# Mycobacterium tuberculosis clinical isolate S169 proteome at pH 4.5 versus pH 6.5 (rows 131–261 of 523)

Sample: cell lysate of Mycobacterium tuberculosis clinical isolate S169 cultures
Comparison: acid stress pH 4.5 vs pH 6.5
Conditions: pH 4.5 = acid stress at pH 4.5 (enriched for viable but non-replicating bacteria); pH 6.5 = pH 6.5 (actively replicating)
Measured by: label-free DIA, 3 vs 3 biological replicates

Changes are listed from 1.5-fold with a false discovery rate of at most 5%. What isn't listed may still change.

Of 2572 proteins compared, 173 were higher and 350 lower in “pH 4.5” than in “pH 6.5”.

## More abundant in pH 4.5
metXA (Homoserine O-acetyltransferase)  1.9-fold, 3/3 agree
Rv3087 (Putative diacyglycerol O-acyltransferase Rv3087)  1.9-fold, 3/3 agree
Rv3837c (Probable phosphoglycerate mutase (Phosphoglyceromutase) (Phosphoglycerate phosphomutase))  1.9-fold, 3/3 agree
Rv2515c (HTH cro/C1-type domain-containing protein)  1.9-fold, 3/3 agree
Rv2714 (Conserved alanine and leucine rich protein)  1.9-fold, 3/3 agree
Rv2172c (Conserved protein)  1.9-fold, 3/3 agree
alkA (Probable bifunctional transcriptional activator/DNA repair enzyme AlkA)  1.9-fold, 3/3 agree
Rv1691 (Tetratrico peptide repeat group 5 domain-containing protein)  1.9-fold, 3/3 agree
pyrE (Orotate phosphoribosyltransferase)  1.9-fold, 3/3 agree
ahpD (Alkyl hydroperoxide reductase AhpD)  1.9-fold, 3/3 agree
PE_PGRS39 (PE-PGRS family protein PE_PGRS39)  1.9-fold, 3/3 agree
Rv0077c (Probable oxidoreductase)  1.8-fold, 3/3 agree
Rv3626c (Hydrolase)  1.8-fold, 3/3 agree
Rv1190 (AB hydrolase-1 domain-containing protein)  1.8-fold, 3/3 agree
mgtE (Magnesium transporter MgtE)  1.8-fold, 3/3 agree
csm3 (CRISPR system Cms endoribonuclease Csm3)  1.8-fold, 3/3 agree
mazE6 (Antitoxin MazE6)  1.8-fold, 3/3 agree
kdpE (Transcriptional regulatory protein KdpE)  1.8-fold, 3/3 agree
Rv0744c (Possible transcriptional regulatory protein)  1.8-fold, 3/3 agree
ansP1 (L-asparagine permease 1)  1.8-fold, 3/3 agree
Rv1487 (Conserved membrane protein)  1.8-fold, 3/3 agree
fpg1 (Formamidopyrimidine-DNA glycosylase 1)  1.8-fold, 3/3 agree
Rv1444c (ATPase)  1.8-fold, 3/3 agree
Rv1377c (Transferase)  1.7-fold, 3/3 agree
Rv2303c (Probable antibiotic-resistance protein)  1.7-fold, 3/3 agree
Rv3830c (Transcriptional regulatory protein (Probably TetR-family))  1.7-fold, 3/3 agree
Rv1727 (Mycothiol-dependent maleylpyruvate isomerase metal-binding domain-containing protein)  1.7-fold, 3/3 agree
Rv2556c (UPF0047 protein Rv2556c)  1.7-fold, 3/3 agree
lprQ (L,D-transpeptidase 5)  1.7-fold, 3/3 agree
Rv2026c (Universal stress protein Rv2026c)  1.7-fold, 3/3 agree
vapC43 (Ribonuclease VapC43)  1.7-fold, 3/3 agree
Rv0849 (Uncharacterized MFS-type transporter Rv0849)  1.7-fold, 3/3 agree
Rv1217c (Multidrug efflux system permease protein Rv1217c)  1.7-fold, 3/3 agree
espD (ESX-1 secretion-associated protein EspD)  1.7-fold, 3/3 agree
yrbE1B (Conserved integral membrane protein YrbE1B)  1.7-fold, 3/3 agree
ppsB (Phenolphthiocerol/phthiocerol polyketide synthase subunit B)  1.7-fold, 3/3 agree
fadD1 (Medium/long-chain-fatty-acid--CoA ligase FadD17)  1.7-fold, 3/3 agree
Rv3767c (Putative S-adenosyl-L-methionine-dependent methyltransferase Rv3767c)  1.7-fold, 3/3 agree
hisN (Histidinol-phosphatase)  1.7-fold, 3/3 agree
vapB39 (Antitoxin VapB39)  1.7-fold, 3/3 agree
Rv0264c (Carboxyltransferase domain-containing protein)  1.7-fold, 3/3 agree
cas6 (CRISPR-associated endoribonuclease Cas6)  1.7-fold, 3/3 agree
Rv0802c (Acetyl- and succinyl-CoA transferase Rv0802c)  1.7-fold, 3/3 agree
Rv1216c (Probable conserved integral membrane protein)  1.7-fold, 3/3 agree
patA (Phosphatidylinositol mannoside acyltransferase)  1.7-fold, 3/3 agree
Rv0697 (Probable dehydrogenase)  1.7-fold, 3/3 agree
Rv1211 (Conserved protein)  1.7-fold, 3/3 agree
sapM (Phosphatidylinositol-3-phosphatase)  1.7-fold, 3/3 agree
cdh (Probable CDP-diacylglycerol pyrophosphatase)  1.7-fold, 3/3 agree
Rv2466c (Thioredoxin-like reductase Rv2466c)  1.7-fold, 3/3 agree
Rv1318c (Uncharacterized protein Rv1318c)  1.7-fold, 3/3 agree
Rv1431 (Conserved membrane protein)  1.7-fold, 3/3 agree
hisE (Phosphoribosyl-ATP pyrophosphatase)  1.6-fold, 3/3 agree
relA (Bifunctional (p)ppGpp synthase/hydrolase RelA)  1.6-fold, 3/3 agree
Rv0786c (Protein Rv0786c)  1.6-fold, 3/3 agree
secE2 (Calcium dodecin)  1.6-fold, 3/3 agree
PPE33 (Uncharacterized PPE family protein PPE33)  1.6-fold, 3/3 agree
fdxC (Ferredoxin)  1.6-fold, 3/3 agree
cas10 (CRISPR system single-strand-specific deoxyribonuclease Cas10/Csm1 (subtype III-A))  1.6-fold, 3/3 agree
Rv2566 (Long conserved protein)  1.6-fold, 3/3 agree
Rv2137c (Uncharacterized protein)  1.6-fold, 3/3 agree
Rv1117 (Conserved protein)  1.6-fold, 3/3 agree
Rv2694c (Conserved protein)  1.6-fold, 3/3 agree
Rv3832c (Conserved protein)  1.6-fold, 3/3 agree
Rv2959c (Rhamnosyl O-methyltransferase)  1.6-fold, 3/3 agree
aofH (Putative flavin-containing monoamine oxidase AofH)  1.6-fold, 3/3 agree

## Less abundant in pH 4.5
mbtG (L-lysine N6-monooxygenase MbtG)  4-fold, 3/3 agree
esxG (ESAT-6-like protein EsxG)  3.9-fold, 3/3 agree
Rv3364c (Serine protease inhibitor Rv3364c)  3.9-fold, 3/3 agree
desA2 (Putative acyl-[acyl-carrier-protein] desaturase DesA2)  3.8-fold, 3/3 agree
lprO (Possible lipoprotein LprO)  3.8-fold, 2/2 agree
cut2 (Probable carboxylesterase Culp2)  3.8-fold, 3/3 agree
ftsZ (Cell division protein FtsZ)  3.7-fold, 3/3 agree
Rv2003c (Uncharacterized protein Rv2003c)  3.6-fold, 3/3 agree
Rv3748 (Uncharacterized protein)  3.5-fold, 3/3 agree
hemD (Probable uroporphyrin-III C-methyltransferase HemD (Uroporphyrinogen III methylase) (Urogen III methylase) (SUMT) (Urogen III methylase) (UROM))  3.5-fold, 3/3 agree
Rv0518 (GDSL lipase Rv0518)  3.4-fold, 3/3 agree
Rv2629 (Uncharacterized protein Rv2629)  3.4-fold, 3/3 agree
sadH (Putative oxidoreductase SadH)  3.4-fold, 3/3 agree
mnmA (tRNA-specific 2-thiouridylase MnmA)  3.4-fold, 3/3 agree
nadB (L-aspartate oxidase)  3.4-fold, 3/3 agree
Rv1515c (Methyltransferase type 11 domain-containing protein)  3.3-fold, 2/2 agree
tatC (Sec-independent protein translocase protein TatC)  3.3-fold, 3/3 agree
Rv0441c (Uncharacterized protein Rv0441c)  3.3-fold, 3/3 agree
fbiC (FO synthase)  3.2-fold, 3/3 agree
serB1 (Phosphoserine phosphatase SerB1)  3.2-fold, 3/3 agree
Rv0276 (ER-bound oxygenase mpaB/mpaB'/Rubber oxygenase catalytic domain-containing protein)  3.2-fold, 3/3 agree
rnhB (Ribonuclease HII)  3.2-fold, 2/2 agree
sodB (Superoxide dismutase [Fe])  3.2-fold, 3/3 agree
pks16 (Putative ligase Rv1013)  3-fold, 3/3 agree
devS (Oxygen sensor histidine kinase response regulator DevS/DosS)  3-fold, 3/3 agree
lpqT (Putative lipoprotein LpqT)  3-fold, 3/3 agree
accD6 (Biotin-dependent acetyl-/propionyl-coenzyme A carboxylase beta6 subunit)  3-fold, 3/3 agree
Rv0298 (Antitoxin Rv0298)  2.9-fold, 3/3 agree
Rv2800 (Possible hydrolase)  2.9-fold, 3/3 agree
vapB36 (Putative antitoxin VapB36)  2.8-fold, 3/3 agree
Rv0909 (Antitoxin Rv0909)  2.8-fold, 3/3 agree
Rv1486c (Uncharacterized protein Rv1486c)  2.8-fold, 3/3 agree
Rv0804 (CAAX prenyl protease 2/Lysostaphin resistance protein A-like domain-containing protein)  2.8-fold, 3/3 agree
fabD (Malonyl CoA-acyl carrier protein transacylase)  2.8-fold, 3/3 agree
Rv2532c (Antitermination protein NusB)  2.8-fold, 3/3 agree
recR (Recombination protein RecR)  2.8-fold, 3/3 agree
Rv3717 (N-acetylmuramoyl-L-alanine amidase Rv3717)  2.7-fold, 3/3 agree
fas (Probable fatty acid synthase Fas (Fatty acid synthetase))  2.7-fold, 3/3 agree
Rv0921 (Possible resolvase)  2.7-fold, 2/2 agree
fbpC (Diacylglycerol acyltransferase/mycolyltransferase Ag85C)  2.7-fold, 3/3 agree
ino1 (Inositol-3-phosphate synthase)  2.7-fold, 3/3 agree
cadI (Cadmium-induced protein CadI)  2.7-fold, 3/3 agree
Rv1155 (F420H(2)-dependent reductase Rv1155)  2.7-fold, 3/3 agree
mbtE (Peptide synthetase MbtE (Peptide synthase))  2.7-fold, 3/3 agree
Rv2017 (Transcriptional regulatory protein)  2.7-fold, 2/2 agree
espG3 (ESX-3 secretion-associated protein EspG3)  2.7-fold, 3/3 agree
Rv0571c (Putative phosphoribosyl transferase Rv0571c)  2.7-fold, 3/3 agree
bioF1 (8-amino-7-oxononanoate synthase 1)  2.6-fold, 3/3 agree
Rv1754c (Conserved protein)  2.6-fold, 3/3 agree
ftsK (DNA translocase FtsK)  2.5-fold, 3/3 agree
mbtA (Salicyl-AMP ligase / salicyl-S-ArCP synthetase)  2.5-fold, 3/3 agree
fadE8 (Probable acyl-CoA dehydrogenase FadE8)  2.5-fold, 3/3 agree
Rv1697 (SteA-like C-terminal domain-containing protein)  2.5-fold, 3/3 agree
hycE (Possible formate hydrogenase HycE (FHL))  2.5-fold, 2/2 agree
ramB (HTH-type transcriptional regulator RamB)  2.5-fold, 3/3 agree
Rv1592c (Probable inactive lipase Rv1592c)  2.5-fold, 3/3 agree
Rv3031 (Probable 1,4-alpha-glucan branching enzyme Rv3031)  2.4-fold, 3/3 agree
Rv0914c (Possible lipid carrier protein or keto acyl-CoA thiolase)  2.4-fold, 3/3 agree
moaE1 (Molybdopterin synthase catalytic subunit 1)  2.4-fold, 3/3 agree
OprA (Osmosensory protein A)  2.4-fold, 3/3 agree
lipC (Esterase LipC)  2.4-fold, 3/3 agree
Rv3412 (Uncharacterized protein Rv3412)  2.4-fold, 3/3 agree
PE31 (PE family protein PE31)  2.4-fold, 3/3 agree
Rv1417 (Uncharacterized protein Rv1417)  2.4-fold, 3/3 agree
Rv3594 (N-acetylmuramoyl-L-alanine amidase domain-containing protein)  2.4-fold, 3/3 agree